== Polar metabolites identified in stool of NOD mice colonised with human donor gut microbiota ==

Female NOD mice, a strain that spontaneously develops type 1 diabetes, were born to germ-free mothers colonised with stool from adults with type 1 diabetes. The donors had taken a high-amylose maize starch biotherapy, which gut bacteria ferment into short-chain fatty acids such as butyrate. Donors included people whose stool butyrate more than doubled and people whose butyrate rose less than two-fold. Stool from the young adult pups, pooled across all donor groups, was profiled for polar metabolites by hydrophilic-interaction liquid chromatography with tandem mass spectrometry.

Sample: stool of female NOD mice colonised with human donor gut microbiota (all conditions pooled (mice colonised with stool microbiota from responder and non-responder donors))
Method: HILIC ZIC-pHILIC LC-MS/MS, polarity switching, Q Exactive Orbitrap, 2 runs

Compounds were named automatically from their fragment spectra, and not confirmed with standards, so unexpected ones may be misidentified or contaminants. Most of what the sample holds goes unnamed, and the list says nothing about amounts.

Metabolite	Runs found in
Arginine	2/2
Histidine	2/2
N-Acetylglutamic acid	2/2
Phenylalanine	2/2
Taurine	2/2
1-Methylnicotinamide	1/2
Aspartic acid	1/2
Azelaic acid	1/2
C2:0 N-Acyl 5-aminovaleric acid	1/2
Carboxymethyllysine	1/2
Choline	1/2
Citramalic acid	1/2
Citric acid	1/2
Citrulline	1/2
Cysteic acid	1/2
Cysteine-S-sulfate	1/2
Cystine	1/2
Cytosine	1/2
dAMP	1/2
dCMP	1/2
Deoxyinosine	1/2
dGMP	1/2
Fructosyl-lysine	1/2
Glutamic acid	1/2
Glutamine	1/2
Histamine	1/2
Malic acid	1/2
Methionine	1/2
Methionine sulfoxide	1/2
N-Acetyl-3-methylhistidine	1/2
N-Acetylhistamine	1/2
N-Acetylputrescine	1/2
N6,N6,N6-Trimethyllysine	1/2
N6,N6-Dimethyllysine	1/2
Nicotinamide	1/2
Nicotinamide riboside	1/2
Proline	1/2
Serine	1/2
Threonic acid	1/2
TMP	1/2

Most identifications are amino acids and their modified forms, along with deoxynucleotides and nucleosides. Several are typical products of gut bacterial or host metabolism, such as N-acetylputrescine, N-acetylhistamine and methylated lysines. Fructosyl-lysine and carboxymethyllysine are Maillard reaction products that most likely come from the heat-treated chow.